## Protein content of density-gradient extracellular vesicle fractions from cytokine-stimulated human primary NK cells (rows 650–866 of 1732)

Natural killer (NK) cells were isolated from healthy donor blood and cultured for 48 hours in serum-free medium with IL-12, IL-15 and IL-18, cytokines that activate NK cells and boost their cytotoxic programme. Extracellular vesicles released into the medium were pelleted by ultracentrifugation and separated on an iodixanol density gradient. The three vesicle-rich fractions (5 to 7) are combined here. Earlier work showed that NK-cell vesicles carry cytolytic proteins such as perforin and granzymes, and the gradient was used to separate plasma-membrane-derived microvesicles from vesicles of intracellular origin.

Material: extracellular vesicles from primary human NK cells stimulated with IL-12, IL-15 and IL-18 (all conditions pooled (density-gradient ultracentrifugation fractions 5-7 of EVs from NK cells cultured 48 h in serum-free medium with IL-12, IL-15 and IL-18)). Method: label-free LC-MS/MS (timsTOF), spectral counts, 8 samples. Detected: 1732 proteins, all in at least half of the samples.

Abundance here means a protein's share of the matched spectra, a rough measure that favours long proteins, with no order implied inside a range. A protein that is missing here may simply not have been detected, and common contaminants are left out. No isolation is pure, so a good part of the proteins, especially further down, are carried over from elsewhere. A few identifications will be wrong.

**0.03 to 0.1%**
Proteasomal ubiquitin receptor ADRM1 (ADRM1); Aminoacyl tRNA synthase complex-interacting multifunctional protein 1 (AIMP1); AH receptor-interacting protein (AIP); Aldehyde dehydrogenase family 16 member A1 (ALDH16A1); 4-trimethylaminobutyraldehyde dehydrogenase (ALDH9A1); Acidic leucine-rich nuclear phosphoprotein 32 family member E (ANP32E); AP-2 complex subunit beta (AP2B1); DNA dC->dU-editing enzyme APOBEC-3C (APOBEC3C); RNA helicase aquarius (AQR); Arf-GAP with Rho-GAP domain, ANK repeat and PH domain-containing protein 1 (ARAP1); Rho GTPase-activating protein 25 (ARHGAP25); Rho GTPase-activating protein 9 (ARHGAP9); Rho GDP-dissociation inhibitor 2 (ARHGDIB); PRA1 family protein 3 (ARL6IP5); Sarcoplasmic/endoplasmic reticulum calcium ATPase 3 (ATP2A3); Beta-2-microglobulin (B2M); Beta-1,4-galactosyltransferase 1 (B4GALT1); ADP-ribosyl cyclase/cyclic ADP-ribose hydrolase 2 (BST1); Bone marrow stromal antigen 2 (BST2); Complement component 1 Q subcomponent-binding protein, mitochondrial (C1QBP); Carbonic anhydrase 2 (CA2); Cell cycle and apoptosis regulator protein 2 (CCAR2); T-cell surface glycoprotein CD3 zeta chain (CD247); T-cell differentiation antigen CD6 (CD6).
HLA class II histocompatibility antigen gamma chain (CD74); CD82 antigen (CD82); T-cell surface glycoprotein CD8 alpha chain (CD8A); Cell division control protein 42 homolog (CDC42); Cadherin-13 (CDH13); Cadherin-related family member 5 (CDHR5); Cyclin-dependent kinase 6 (CDK6); Cell surface hyaluronidase CEMIP2 (CEMIP2); Chromodomain-helicase-DNA-binding protein 4 (CHD4); Charged multivesicular body protein 4b (CHMP4B); CLIP-associating protein 1 (CLASP1); Clusterin (CLU); UMP-CMP kinase (CMPK1); Calponin-2 (CNN2); COP9 signalosome complex subunit 3 (COPS3); Coronin-1C (CORO1C); Citrate synthase, mitochondrial (CS); DNA damage-binding protein 1 (DDB1); Dolichyl-diphosphooligosaccharide--protein glycosyltransferase 48 kDa subunit (DDOST); ATP-dependent RNA helicase DDX18 (DDX18); Probable ATP-dependent RNA helicase DDX20 (DDX20); Probable ATP-dependent RNA helicase DDX47 (DDX47); Protein DEK (DEK); Diacylglycerol kinase alpha (DGKA).
ATP-dependent RNA helicase DHX30 (DHX30); H/ACA ribonucleoprotein complex subunit DKC1 (DKC1); DNA (cytosine-5)-methyltransferase 1 (DNMT1); Dipeptidase 2 (DPEP2); Desmoplakin (DSP); Cytoplasmic dynein 1 intermediate chain 2 (DYNC1I2); Cytoplasmic dynein 1 light intermediate chain 1 (DYNC1LI1); Enhancer of mRNA-decapping protein 4 (EDC4); Elongation factor 1-delta (EEF1D); Eukaryotic translation elongation factor 1 epsilon-1 (EEF1E1); Protein EFR3 homolog A (EFR3A); Eukaryotic translation initiation factor 2A (EIF2A); Echinoderm microtubule-associated protein-like 4 (EML4); Endoplasmic reticulum aminopeptidase 1 (ERAP1); Endoplasmic reticulum resident protein 44 (ERP44); Ena/VASP-like protein (EVL); Tumor necrosis factor receptor superfamily member 6 (FAS); Fibronectin (FN1); Tissue alpha-L-fucosidase (FUCA1); Plasma alpha-L-fucosidase (FUCA2); Tyrosine-protein kinase Fyn (FYN); Ras GTPase-activating protein-binding protein 1 (G3BP1); Galactokinase (GALK1); Guanylate-binding protein 4 (GBP4).
Rab GDP dissociation inhibitor beta (GDI2); ARF GTPase-activating protein GIT2 (GIT2); Glutaredoxin-3 (GLRX3); Glia maturation factor gamma (GMFG); Granulysin (GNLY); Golgin subfamily A member 7 (GOLGA7); Golgi phosphoprotein 3 (GOLPH3); G-protein-signaling modulator 3 (GPSM3); Glutathione S-transferase kappa 1 (GSTK1); Glutathione S-transferase omega-1 (GSTO1); Glycogen [starch] synthase, muscle (GYS1); Histone H2A.Z (H2AZ1); Vigilin (HDLBP); HLA class II histocompatibility antigen, DP alpha 1 chain (HLA-DPA1); HLA class I histocompatibility antigen, alpha chain F (HLA-F); Heterogeneous nuclear ribonucleoprotein H3 (HNRNPH3); Heterogeneous nuclear ribonucleoprotein R (HNRNPR); Heterogeneous nuclear ribonucleoprotein U-like protein 2 (HNRNPUL2); 3-hydroxyacyl-CoA dehydrogenase type-2 (HSD17B10); Heat shock 70 kDa protein 4 (HSPA4); Isocitrate dehydrogenase [NADP], mitochondrial (IDH2); Gamma-interferon-inducible protein 16 (IFI16); Immunoglobulin superfamily member 8 (IGSF8); Interleukin enhancer-binding factor 2 (ILF2).
Scaffold protein ILK (ILK); Importin-7 (IPO7); Integrin alpha-5 (ITGA5); NKG2-A/NKG2-B type II integral membrane protein (KLRC1); Vesicular integral-membrane protein VIP36 (LMAN2); Lymphocyte-specific protein 1 (LSP1); Luc7-like protein 3 (LUC7L3); Acyl-protein thioesterase 1 (LYPLA1); S-adenosylmethionine synthase isoform type-2 (MAT2A); Methionine adenosyltransferase 2 subunit beta (MAT2B); Malate dehydrogenase, cytoplasmic (MDH1); Protein MEMO1 (MEMO1); Exosome RNA helicase MTR4 (MTREX); Unconventional myosin-Va (MYO5A); Nicotinamide phosphoribosyltransferase (NAMPT); Nucleosome assembly protein 1-like 4 (NAP1L4); Neurobeachin-like protein 2 (NBEAL2); Condensin complex subunit 3 (NCAPG); Condensin complex subunit 2 (NCAPH); Non-POU domain-containing octamer-binding protein (NONO); 28S rRNA (cytosine(4447)-C(5))-methyltransferase (NOP2); Nucleophosmin (NPM1); GTPase NRas (NRAS); Nucleobindin-1 (NUCB1).
2'-5'-oligoadenylate synthase-like protein (OASL); Platelet-activating factor acetylhydrolase IB subunit beta (PAFAH1B1); Serine/threonine-protein kinase PAK 2 (PAK2); Bifunctional 3'-phosphoadenosine 5'-phosphosulfate synthase 1 (PAPSS1); Poly [ADP-ribose] polymerase 1 (PARP1); Programmed cell death protein 4 (PDCD4); 2',5'-phosphodiesterase 12 (PDE12); Phospholipase A-2-activating protein (PLAA); DNA-directed RNA polymerase II subunit RPB2 (POLR2B); DNA-directed RNA polymerase II subunit RPB3 (POLR2C); Serum paraoxonase/arylesterase 1 (PON1); Peptidyl-prolyl cis-trans isomerase D (PPID); Prolyl endopeptidase (PREP); Glucosidase 2 subunit beta (PRKCSH); Protein arginine N-methyltransferase 5 (PRMT5); U4/U6 small nuclear ribonucleoprotein Prp4 (PRPF4); Phosphoribosyl pyrophosphate synthase-associated protein 1 (PRPSAP1); Proteasome subunit alpha type-2 (PSMA2); Proteasome subunit beta type-10 (PSMB10); Proline-serine-threonine phosphatase-interacting protein 1 (PSTPIP1); Prostaglandin-H2 D-isomerase (PTGDS); Prostaglandin E synthase 3 (PTGES3); Protein-tyrosine kinase 2-beta (PTK2B); Receptor-type tyrosine-protein phosphatase alpha (PTPRA).
Ras-related protein Rab-14 (RAB14); Ras-related protein Rab-18 (RAB18); Ras-related protein Rab-21 (RAB21); Ras-related protein Rab-27A (RAB27A); Ras-related C3 botulinum toxin substrate 1 (RAC1); Ras-related C3 botulinum toxin substrate 2 (RAC2); E3 SUMO-protein ligase RanBP2 (RANBP2); Ran GTPase-activating protein 1 (RANGAP1); Ras GTPase-activating protein 2 (RASA2); RNA-binding protein 39 (RBM39); Regulator of chromosome condensation (RCC1); Replication protein A 14 kDa subunit (RPA3); Large ribosomal subunit protein uL5 (RPL11); Large ribosomal subunit protein eL15 (RPL15); Large ribosomal subunit protein eL20 (RPL18A); Large ribosomal subunit protein uL3 (RPL3); Dolichyl-diphosphooligosaccharide--protein glycosyltransferase subunit 2 (RPN2); Small ribosomal subunit protein uS8 (RPS15A); Small ribosomal subunit protein eS19 (RPS19); Ribosomal protein S6 kinase alpha-1 (RPS6KA1); RNA transcription, translation and transport factor protein (RTRAF); Serum amyloid A-4 protein (SAA4); Protein scribble homolog (SCRIB); Protein transport protein Sec24A (SEC24A).
Methanethiol oxidase (SELENBP1); Serpin B9 (SERPINB9); Splicing factor 3A subunit 1 (SF3A1); Sideroflexin-1 (SFXN1); Signal-induced proliferation-associated protein 1 (SIPA1); Superkiller complex protein 8 (SKIC8); S-phase kinase-associated protein 1 (SKP1); Monocarboxylate transporter 1 (SLC16A1); Long-chain fatty acid transport protein 2 (SLC27A2); Sodium bicarbonate cotransporter 3 (SLC4A7); Structural maintenance of chromosomes flexible hinge domain-containing protein 1 (SMCHD1); WD40 repeat-containing protein SMU1 (SMU1); Small nuclear ribonucleoprotein Sm D3 (SNRPD3); Beta-1-syntrophin (SNTB1); Spectrin alpha chain, non-erythrocytic 1 (SPTAN1); Sulfide:quinone oxidoreductase, mitochondrial (SQOR); Signal recognition particle 14 kDa protein (SRP14); Signal recognition particle subunit SRP54 (SRP54); Signal recognition particle receptor subunit alpha (SRPRA); Syntaxin-4 (STX4); Activated RNA polymerase II transcriptional coactivator p15 (SUB1); Antigen peptide transporter 2 (TAP2); TBC1 domain family member 10A (TBC1D10A); Carabin (TBC1D10C).
Tubulin-specific chaperone D (TBCD); Transmembrane emp24 domain-containing protein 10 (TMED10); Transmembrane emp24 domain-containing protein 9 (TMED9); Thymosin beta-4 (TMSB4X); Tumor necrosis factor alpha-induced protein 3 (TNFAIP3); Mitochondrial import receptor subunit TOM34 (TOMM34); Tropomyosin alpha-3 chain (TPM3); Tripeptidyl-peptidase 2 (TPP2); Translationally-controlled tumor protein (TPT1); E3 ubiquitin/ISG15 ligase TRIM25 (TRIM25); Tubulin--tyrosine ligase-like protein 12 (TTLL12); Thioredoxin domain-containing protein 5 (TXNDC5); Thymidylate synthase (TYMS); SUMO-activating enzyme subunit 2 (UBA2); Ubiquitin-conjugating enzyme E2 L3 (UBE2L3); NEDD8-conjugating enzyme Ubc12 (UBE2M); Uridine 5'-monophosphate synthase (UMPS); Uroporphyrinogen decarboxylase (UROD); Ubiquitin carboxyl-terminal hydrolase 10 (USP10); Ubiquitin carboxyl-terminal hydrolase 15 (USP15).

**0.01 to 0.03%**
Eukaryotic translation initiation factor 4 gamma 2 (EIF4G2); Glutamate-rich WD repeat-containing protein 1 (GRWD1); Phosphatidylinositol-3,5-bisphosphate 3-phosphatase MTMR6 (MTMR6); Small ribosomal subunit protein uS10 (RPS20); THO complex subunit 6 (THOC6).